# ATP11 – Protein ATP11, mitochondrial in Saccharomyces cerevisiae

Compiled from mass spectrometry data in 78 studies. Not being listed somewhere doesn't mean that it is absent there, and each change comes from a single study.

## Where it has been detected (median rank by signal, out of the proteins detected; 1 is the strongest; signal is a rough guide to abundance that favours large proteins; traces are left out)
  cultured cells — no. 1400 of 3400 (64 studies, middle half 1100 to 1700)
  colonies — no. 1500 of 2500 (1 study)
  meiotic cells — no. 1500 of 2600 (1 study)

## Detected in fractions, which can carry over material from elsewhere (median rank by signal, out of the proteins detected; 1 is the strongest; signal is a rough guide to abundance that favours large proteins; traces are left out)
  cultured cells, mitochondria — no. 400 of 2700 (6 studies, 100 to 610)
  cultured cells, nucleus — no. 720 of 3300 (1 study)
  cultured cells, 3,000 g pellet — no. 810 of 3900 (1 study)
  cultured cells, 1,000 g pellet — no. 900 of 3900 (1 study)

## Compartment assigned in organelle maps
  mitochondrion — yeast cells
  nucleus (UniProt gives mitochondrion) — yeast cells

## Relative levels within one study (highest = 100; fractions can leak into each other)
  fractions of cultured cells: 100 kDa filter retentate 100, 50 kDa filter retentate 36, 30 kDa filter retentate 31
  fractions of cultured cells: 3,000 g pellet 100, 1,000 g pellet 86, 6,000 g pellet 21, cytosol 6, down to 12,000 g pellet 1

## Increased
  wild-type Saccharomyces cerevisiae cells grown in SCD medium | rpn4 deletion vs wild type, both untreated | 1.6-fold (n=4)
  Saccharomyces cerevisiae cells | ethanol vs glucose as carbon source, wild type | 1.8-fold (n=4)

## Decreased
  Saccharomyces cerevisiae cells | UPF3 deletion vs wild type | 1.6-fold (n=4)

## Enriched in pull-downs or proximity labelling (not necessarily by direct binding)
  streptavidin pull-downs of desthiobiotin-labeled proteins from Saccharomyces cerevisiae cells | DestniID-Odc1 proximity labeling vs empty-vector control | 2.4-fold (n=3)

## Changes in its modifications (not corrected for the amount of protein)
  S109 phosphorylation (P32453): Saccharomyces cerevisiae cells grown in synthetic dextrose complete medium | rapamycin for 1 h vs untreated, in npr1 deletion cells | 1.8-fold higher (n=3)
  S109 phosphorylation (P32453): Saccharomyces cerevisiae cells grown in SD medium | PKA inhibitor vs untreated, in exponential growth | 4.2-fold higher (n=3)
  S38 phosphorylation (P32453): Saccharomyces cerevisiae wild-type cells grown in synthetic dextrose complete medium | nitrogen starvation vs exponential growth, wild type | 1.7-fold lower (n=6)